# Putative P2Y purinoceptor 10 (P2ry10), Mus musculus [Q8BFU7]

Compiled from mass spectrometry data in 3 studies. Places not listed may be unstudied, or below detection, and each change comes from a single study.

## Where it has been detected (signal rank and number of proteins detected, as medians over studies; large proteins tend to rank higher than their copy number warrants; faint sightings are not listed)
  Th2 cells | rank 4300 of 7100 (1 study)

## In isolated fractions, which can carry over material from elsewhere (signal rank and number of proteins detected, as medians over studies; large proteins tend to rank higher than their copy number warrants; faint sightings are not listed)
  M1 myeloid leukemia cells, cell surface | rank 170 of 800 (1 study)

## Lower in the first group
  activated vs naive — primary B cells from mouse lymph nodes — 4.4-fold (n=3)
  anti-CD40 + IL-4 (40 h) vs naive — B cells purified from lymph nodes of adult C57BL/6 mice — quantified only in naive (n=3)
  anti-IgM (40 h) vs naive — B cells purified from lymph nodes of adult C57BL/6 mice — 3.5-fold (n=3)
  anti-IgM + anti-CD40 (40 h) vs naive — B cells purified from lymph nodes of adult C57BL/6 mice — quantified only in naive (n=3)
  anti-IgM + anti-CD40 + IL-4 (40 h) vs naive — B cells purified from lymph nodes of adult C57BL/6 mice — quantified only in naive (n=3)
  anti-IgM + IL-4 (40 h) vs naive — B cells purified from lymph nodes of adult C57BL/6 mice — quantified only in naive (n=3)